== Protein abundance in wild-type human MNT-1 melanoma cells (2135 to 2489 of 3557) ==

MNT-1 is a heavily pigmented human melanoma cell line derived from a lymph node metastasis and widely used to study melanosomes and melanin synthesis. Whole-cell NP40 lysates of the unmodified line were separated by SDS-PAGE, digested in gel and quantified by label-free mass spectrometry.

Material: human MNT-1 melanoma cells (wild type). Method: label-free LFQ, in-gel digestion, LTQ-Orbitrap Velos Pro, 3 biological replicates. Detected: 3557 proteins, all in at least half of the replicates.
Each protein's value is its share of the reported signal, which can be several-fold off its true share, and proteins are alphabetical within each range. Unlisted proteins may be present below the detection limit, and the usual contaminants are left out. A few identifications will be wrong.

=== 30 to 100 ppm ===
symbol,protein
ABCB8,Mitochondrial potassium channel ATP-binding subunit
ABCC2,ATP-binding cassette sub-family C member 2
ABCC4,ATP-binding cassette sub-family C member 4
ABCC5,ATP-binding cassette sub-family C member 5
ABHD10,"Palmitoyl-protein thioesterase ABHD10, mitochondrial"
ABI2,Abl interactor 2
ABR,Active breakpoint cluster region-related protein
ACOX1,Peroxisomal acyl-coenzyme A oxidase 1
AFG2A,ATPase family gene 2 protein homolog A
AGL,Glycogen debranching enzyme
AIMP2,Aminoacyl tRNA synthase complex-interacting multifunctional protein 2
AK3,"GTP:AMP phosphotransferase AK3, mitochondrial"
AKAP8,A-kinase anchor protein 8
AKAP8L,A-kinase anchor protein 8-like
AKR7A2,Aflatoxin B1 aldehyde reductase member 2
ANAPC7,Anaphase-promoting complex subunit 7
ANK2,Ankyrin-2
ANKLE2,Ankyrin repeat and LEM domain-containing protein 2
ANKRD44,Serine/threonine-protein phosphatase 6 regulatory ankyrin repeat subunit B
ANKZF1,tRNA endonuclease ANKZF1
AP1S2,AP-1 complex subunit sigma-2
AP3S1,AP-3 complex subunit sigma-1
APOL2,Apolipoprotein L2
APP,Amyloid-beta precursor protein
APPL2,DCC-interacting protein 13-beta
ARFGEF1,Brefeldin A-inhibited guanine nucleotide-exchange protein 1
ARFIP1,Arfaptin-1
ARFIP2,Arfaptin-2
ARHGAP5,Rho GTPase-activating protein 5
ARHGEF11,Rho guanine nucleotide exchange factor 11
ARL3,ADP-ribosylation factor-like protein 3
ARL6IP5,PRA1 family protein 3
ARRB1,Beta-arrestin-1
ASCC3,Activating signal cointegrator 1 complex subunit 3
ASPH,Aspartyl/asparaginyl beta-hydroxylase
ATE1,Arginyl-tRNA--protein transferase 1
ATF7IP,Activating transcription factor 7-interacting protein 1
ATG9A,Autophagy-related protein 9A
ATP6V0A2,V-type proton ATPase 116 kDa subunit a 2
BCS1L,Mitochondrial chaperone BCS1
BMS1,Ribosome biogenesis protein BMS1 homolog
BRAT1,Integrator complex assembly factor BRAT1
BRD8,Bromodomain-containing protein 8
CAB39,Calcium-binding protein 39
CASP2,Caspase-2
CCDC22,Coiled-coil domain-containing protein 22
CCZ1/CCZ1B,Vacuolar fusion protein CCZ1 homolog
CDK5,Cyclin-dependent kinase 5
CDK9,Cyclin-dependent kinase 9
CHID1,Chitinase domain-containing protein 1
CHKA,Choline kinase alpha
CLIP2,CAP-Gly domain-containing linker protein 2
CLTA,Clathrin light chain A
CMTR1,Cap-specific mRNA (nucleoside-2'-O-)-methyltransferase 1
CNN2,Calponin-2
COG4,Conserved oligomeric Golgi complex subunit 4
CPOX,"Oxygen-dependent coproporphyrinogen-III oxidase, mitochondrial"
CPSF1,Cleavage and polyadenylation specificity factor subunit 1
CSNK2A2,Casein kinase II subunit alpha'
CTCF,Transcriptional repressor CTCF
CTDP1,RNA polymerase II subunit A C-terminal domain phosphatase
CUX1,Protein CASP
CYFIP2,Cytoplasmic FMR1-interacting protein 2
CZIB,CXXC motif containing zinc binding protein
DBI,Acyl-CoA-binding protein
DCAF1,DDB1- and CUL4-associated factor 1
DCAF7,DDB1- and CUL4-associated factor 7
DCAF8,DDB1- and CUL4-associated factor 8
DCP1A,mRNA-decapping enzyme 1A
DCXR,L-xylulose reductase
DDHD2,Triacylglycerol hydrolase DDHD2
DDX19B/DDX19A,ATP-dependent RNA helicase DDX19B
DDX41,Probable ATP-dependent RNA helicase DDX41
DHX16,Pre-mRNA-splicing factor ATP-dependent RNA helicase DHX16
DHX29,ATP-dependent RNA helicase DHX29
DHX36,ATP-dependent DNA/RNA helicase DHX36
DHX37,Probable ATP-dependent RNA helicase DHX37
DHX38,Pre-mRNA-splicing factor ATP-dependent RNA helicase PRP16
DMAP1,DNA methyltransferase 1-associated protein 1
DMXL2,DmX-like protein 2
DNAJA3,"DnaJ homolog subfamily A member 3, mitochondrial"
DNAJB4,DnaJ homolog subfamily B member 4
DNAJC11,DnaJ homolog subfamily C member 11
DOCK1,Dedicator of cytokinesis protein 1
DPF2,Zinc finger protein ubi-d4
DPH2,2-(3-amino-3-carboxypropyl)histidine synthase subunit 2
DPYSL4,Dihydropyrimidinase-related protein 4
DUSP23,Dual specificity protein phosphatase 23
EBP,"3-beta-hydroxysteroid-Delta(8),Delta(7)-isomerase"
ECD,Protein ecdysoneless homolog
EDF1,Endothelial differentiation-related factor 1
EIF2D,Eukaryotic translation initiation factor 2D
EIF3J,Eukaryotic translation initiation factor 3 subunit J
EIF3K,Eukaryotic translation initiation factor 3 subunit K
EIF4G3,Eukaryotic translation initiation factor 4 gamma 3
EIPR1,EARP and GARP complex-interacting protein 1
ELMO2,Engulfment and cell motility protein 2
ELOB,Elongin-B
ELOVL5,Very long chain fatty acid elongase 5
EMG1,Ribosomal RNA small subunit methyltransferase NEP1
ERH,Enhancer of rudimentary homolog
ETHE1,"Persulfide dioxygenase ETHE1, mitochondrial"
EXOC2,Exocyst complex component 2
EXOC3,Exocyst complex component 3
EXOC5,Exocyst complex component 5
EZH2,Histone-lysine N-methyltransferase EZH2
FAM114A2,Protein FAM114A2
FAM210B,"Protein FAM210B, mitochondrial"
FHIP2A,FHF complex subunit HOOK interacting protein 2A
FHOD1,FH1/FH2 domain-containing protein 1
FMR1,Fragile X messenger ribonucleoprotein 1
FNBP4,Formin-binding protein 4
FRYL,Protein furry homolog-like
FTO,Alpha-ketoglutarate-dependent dioxygenase FTO
FUCA1,Tissue alpha-L-fucosidase
FXR2,RNA-binding protein FXR2
GATD3,"Glutamine amidotransferase-like class 1 domain-containing protein 3, mitochondrial"
GBE1,"1,4-alpha-glucan-branching enzyme"
GGCT,Gamma-glutamylcyclotransferase
GIGYF2,GRB10-interacting GYF protein 2
GIT2,ARF GTPase-activating protein GIT2
GLTP,Glycolipid transfer protein
GMFB,Glia maturation factor beta
GNE,Bifunctional UDP-N-acetylglucosamine 2-epimerase/N-acetylmannosamine kinase
GOLGA4,Golgin subfamily A member 4
GOLGA5,Golgin subfamily A member 5
GOLT1B,Vesicle transport protein GOT1B
GPD2,"Glycerol-3-phosphate dehydrogenase, mitochondrial"
GPN1,GPN-loop GTPase 1
GPX4,Phospholipid hydroperoxide glutathione peroxidase GPX4
GRB2,Growth factor receptor-bound protein 2
GSTM2,Glutathione S-transferase Mu 2
GTF3C2,General transcription factor 3C polypeptide 2
HEATR5A,HEAT repeat-containing protein 5A
HECTD3,E3 ubiquitin-protein ligase HECTD3
HIBCH,"3-hydroxyisobutyryl-CoA hydrolase, mitochondrial"
HIGD2A,"HIG1 domain family member 2A, mitochondrial"
HNRNPUL2,Heterogeneous nuclear ribonucleoprotein U-like protein 2
HSPA12A,Heat shock 70 kDa protein 12A
HSPA4L,Heat shock 70 kDa protein 4L
IGBP1,Immunoglobulin-binding protein 1
IGF2BP2,Insulin-like growth factor 2 mRNA-binding protein 2
IMPA1,Inositol monophosphatase 1
INPP5F,Phosphatidylinositide phosphatase SAC2
INTS1,Integrator complex subunit 1
INTS7,Integrator complex subunit 7
ITPRIP/LDAF1,"Inositol 1,4,5-trisphosphate receptor-interacting protein"
KDELR1/KDELR2,ER lumen protein-retaining receptor 1
KIAA0319L,Dyslexia-associated protein KIAA0319-like protein
KIF23,Kinesin-like protein KIF23
LANCL2,LanC-like protein 2
LARP7,La-related protein 7
LAS1L,Ribosomal biogenesis protein LAS1L
LASP1,LIM and SH3 domain protein 1
LCLAT1,Lysocardiolipin acyltransferase 1
LEMD2,LEM domain-containing protein 2
LIG3,DNA ligase 3
LMF2,Lipase maturation factor 2
LMNB1,Lamin-B1
LRBA,Lipopolysaccharide-responsive and beige-like anchor protein
LRP1,Prolow-density lipoprotein receptor-related protein 1
LSM1,U6 snRNA-associated Sm-like protein LSm1
LSM3,U6 snRNA-associated Sm-like protein LSm3
LYPLA1,Acyl-protein thioesterase 1
LZTFL1,Leucine zipper transcription factor-like protein 1
MADD,MAP kinase-activating death domain protein
MAN1B1,"Endoplasmic reticulum mannosyl-oligosaccharide 1,2-alpha-mannosidase"
MAN2B1,Lysosomal alpha-mannosidase
MAPK9,Mitogen-activated protein kinase 9
MEF2D,Myocyte-specific enhancer factor 2D
METTL13,eEF1A lysine and N-terminal methyltransferase
MFN2,Mitofusin-2
MGST1,Microsomal glutathione S-transferase 1
MICAL3,[F-actin]-monooxygenase MICAL3
MKLN1,Muskelin
MLEC,Malectin
MOSPD2,Motile sperm domain-containing protein 2
MRPL38,Large ribosomal subunit protein mL38
MRPS23,Small ribosomal subunit protein mS23
MTAP,S-methyl-5'-thioadenosine phosphorylase
MTIF2,"Translation initiation factor IF-2, mitochondrial"
MYADM,Myeloid-associated differentiation marker
MYO1E,Unconventional myosin-Ie
NAA50,N-alpha-acetyltransferase 50
NACC1,Nucleus accumbens-associated protein 1
NCEH1,Neutral cholesterol ester hydrolase 1
NDC1,Nucleoporin NDC1
NDC80,Kinetochore protein NDC80 homolog
NDUFB6,NADH dehydrogenase [ubiquinone] 1 beta subcomplex subunit 6
NDUFS8,"NADH dehydrogenase [ubiquinone] iron-sulfur protein 8, mitochondrial"
NDUFV2,"NADH dehydrogenase [ubiquinone] flavoprotein 2, mitochondrial"
NEDD9,Enhancer of filamentation 1
NFATC2IP,NFATC2-interacting protein
NHSL1,NHS-like protein 1
NME7,Nucleoside diphosphate kinase homolog 7
NPTN,Neuroplastin
NRF1,Nuclear respiratory factor 1
NTMT1,N-terminal Xaa-Pro-Lys N-methyltransferase 1
NUB1,NEDD8 ultimate buster 1
NUDT21,Cleavage and polyadenylation specificity factor subunit 5
NUP54,Nucleoporin p54
NUP88,Nuclear pore complex protein Nup88
OGFOD1,Prolyl 3-hydroxylase OGFOD1
OSBPL2,Oxysterol-binding protein-related protein 2
OSTF1,Osteoclast-stimulating factor 1
P4HA2,Prolyl 4-hydroxylase subunit alpha-2
PACS1,Phosphofurin acidic cluster sorting protein 1
PAFAH1B3,Platelet-activating factor acetylhydrolase IB subunit alpha1
PANK4,4'-phosphopantetheine phosphatase
PANX1,Pannexin-1
PAPSS2,Bifunctional 3'-phosphoadenosine 5'-phosphosulfate synthase 2
PARVA,Alpha-parvin
PBDC1,Protein PBDC1
PBRM1,Protein polybromo-1
PDS5B,Sister chromatid cohesion protein PDS5 homolog B
PFDN4,Prefoldin subunit 4
PHKB,Phosphorylase b kinase regulatory subunit beta
PIK3C2A,Phosphatidylinositol 4-phosphate 3-kinase C2 domain-containing subunit alpha
PIKFYVE,1-phosphatidylinositol 3-phosphate 5-kinase
PITPNA,Phosphatidylinositol transfer protein alpha isoform
PLOD1,"Procollagen-lysine,2-oxoglutarate 5-dioxygenase 1"
POGZ,Pogo transposable element with ZNF domain
POLDIP2,Polymerase delta-interacting protein 2
POLE,DNA polymerase epsilon catalytic subunit A
POLG,DNA polymerase subunit gamma-1
POLR1F,DNA-directed RNA polymerase I subunit RPA43
POLRMT,"DNA-directed RNA polymerase, mitochondrial"
POM121C/POM121,Nuclear envelope pore membrane protein POM 121C
PPIE,Peptidyl-prolyl cis-trans isomerase E
PPIH,Peptidyl-prolyl cis-trans isomerase H
PPM1B,Protein phosphatase 1B
PPM1H,Protein phosphatase 1H
PPP1CA,Serine/threonine-protein phosphatase PP1-alpha catalytic subunit
PPP1R37,Protein phosphatase 1 regulatory subunit 37
PPP2CA,Serine/threonine-protein phosphatase 2A catalytic subunit alpha isoform
PPP3CB,Serine/threonine-protein phosphatase 2B catalytic subunit beta isoform
PPP4R2,Serine/threonine-protein phosphatase 4 regulatory subunit 2
PPP6R1,Serine/threonine-protein phosphatase 6 regulatory subunit 1
PRIM2,DNA primase large subunit
PRKAA1,5'-AMP-activated protein kinase catalytic subunit alpha-1
PSMB7,Proteasome subunit beta type-7
PSMD10,26S proteasome non-ATPase regulatory subunit 10
PSMG1,Proteasome assembly chaperone 1
PSPH,Phosphoserine phosphatase
PTK2,Focal adhesion kinase 1
PTPN12,Tyrosine-protein phosphatase non-receptor type 12
PTPN9,Tyrosine-protein phosphatase non-receptor type 9
PXN,Paxillin
QDPR,Dihydropteridine reductase
QTRT1,Queuine tRNA-ribosyltransferase catalytic subunit 1
RAB18,Ras-related protein Rab-18
RABEP1,Rab GTPase-binding effector protein 1
RACGAP1,Rac GTPase-activating protein 1
RAD21,Double-strand-break repair protein rad21 homolog
RBM19,Probable RNA-binding protein 19
RBM34,RNA-binding protein 34
RCC1L,RCC1-like G exchanging factor-like protein
RDH11,Retinol dehydrogenase 11
RER1,Protein RER1
RHOC,Rho-related GTP-binding protein RhoC
RHOG,Rho-related GTP-binding protein RhoG
RHOT1,Mitochondrial Rho GTPase 1
RIOK1,Serine/threonine-protein kinase RIO1
ROCK1,Rho-associated protein kinase 1
RPAP1,RNA polymerase II-associated protein 1
RPS24,Small ribosomal subunit protein eS24
RRP1B,Ribosomal RNA processing protein 1 homolog B
RRP8,Ribosomal RNA-processing protein 8
RTN3,Reticulon-3
SACS,Sacsin
SAMD9,Sterile alpha motif domain-containing protein 9
SAR1B,Small COPII coat GTPase SAR1B
SARM1,NAD(+) hydrolase SARM1
SARNP,SAP domain-containing ribonucleoprotein
SBNO1,Protein strawberry notch homolog 1
SCAF8,SR-related and CTD-associated factor 8
SCRN2,Secernin-2
SCRN3,Secernin-3
SDHB,"Succinate dehydrogenase [ubiquinone] iron-sulfur subunit, mitochondrial"
SEC24B,Protein transport protein Sec24B
SEC24D,Protein transport protein Sec24D
SIN3B,Paired amphipathic helix protein Sin3b
SKIC8,Superkiller complex protein 8
SLC12A2,Solute carrier family 12 member 2
SLC25A4,ADP/ATP translocase 1
SLC2A1,"Solute carrier family 2, facilitated glucose transporter member 1"
SLC30A1,Proton-coupled zinc antiporter SLC30A1
SLC35A4,SLC35A4 upstream open reading frame protein
SMPD4,Sphingomyelin phosphodiesterase 4
SNRPB2,U2 small nuclear ribonucleoprotein B''
SNRPE,Small nuclear ribonucleoprotein E
SNRPF,Small nuclear ribonucleoprotein F
SNW1,SNW domain-containing protein 1
SNX12,Sorting nexin-12
SON,Protein SON
SPATS2,Spermatogenesis-associated serine-rich protein 2
SPTAN1,"Spectrin alpha chain, non-erythrocytic 1"
SSH3,Protein phosphatase Slingshot homolog 3
STAM2,Signal transducing adapter molecule 2
STAT6,Signal transducer and activator of transcription 6
STK10,Serine/threonine-protein kinase 10
SUCLG1,"Succinate--CoA ligase [ADP/GDP-forming] subunit alpha, mitochondrial"
SUMO1/SUMO1P1,Small ubiquitin-related modifier 1
SUZ12,Polycomb protein SUZ12
SYNGR1,Synaptogyrin-1
TAPBP,Tapasin
TBC1D4,TBC1 domain family member 4
TCF25,Ribosome quality control complex subunit TCF25
TEX10,Testis-expressed protein 10
THSD7A,Thrombospondin type-1 domain-containing protein 7A
TIMELESS,Protein timeless homolog
TIMM17A,Mitochondrial import inner membrane translocase subunit Tim17-A
TIMM23/TIMM23B,Mitochondrial import inner membrane translocase subunit Tim23
TJP2,Tight junction protein 2
TKFC,Triokinase/FMN cyclase
TMX1,Thioredoxin-related transmembrane protein 1
TOMM20,Mitochondrial import receptor subunit TOM20 homolog
TOMM34,Mitochondrial import receptor subunit TOM34
TPD52,Tumor protein D52
TRAPPC3,Trafficking protein particle complex subunit 3
TRAPPC8,Trafficking protein particle complex subunit 8
TRIM2,Tripartite motif-containing protein 2
TRMT112,Multifunctional methyltransferase subunit TRM112-like protein
TRMT1L,tRNA (guanine(27)-N(2))-dimethyltransferase
TRPV2,Transient receptor potential cation channel subfamily V member 2
TTC27,Tetratricopeptide repeat protein 27
TUBGCP3,Gamma-tubulin complex component 3
TXNDC15,Thioredoxin domain-containing protein 15
TXNDC17,Thioredoxin domain-containing protein 17
UBE2A,Ubiquitin-conjugating enzyme E2 A
UBQLN1,Ubiquilin-1
UBQLN2,Ubiquilin-2
UHRF1,E3 ubiquitin-protein ligase UHRF1
UNK,RING finger protein unkempt homolog
USP1,Ubiquitin carboxyl-terminal hydrolase 1
USP48,Ubiquitin carboxyl-terminal hydrolase 48
UTRN,Utrophin
VARS2,"Valine--tRNA ligase, mitochondrial"
VMA21,Vacuolar ATPase assembly integral membrane protein VMA21
VPS13A,Intermembrane lipid transfer protein VPS13A
VPS51,Vacuolar protein sorting-associated protein 51 homolog
WAPL,Wings apart-like protein homolog
WDR18,WD repeat-containing protein 18
WIPF2,WAS/WASL-interacting protein family member 2
XAB2,Pre-mRNA-splicing factor SYF1
XPNPEP3,Xaa-Pro aminopeptidase 3
XRCC4,DNA repair protein XRCC4
XRN1,5'-3' exoribonuclease 1
ZC3H11A,Zinc finger CCCH domain-containing protein 11A
ZC3H18,Zinc finger CCCH domain-containing protein 18
ZC3HC1,Zinc finger C3HC-type protein 1
ZCCHC8,Zinc finger CCHC domain-containing protein 8
ZMYND8,MYND-type zinc finger-containing chromatin reader ZMYND8
ZPR1,Zinc finger protein ZPR1
ZW10,Centromere/kinetochore protein zw10 homolog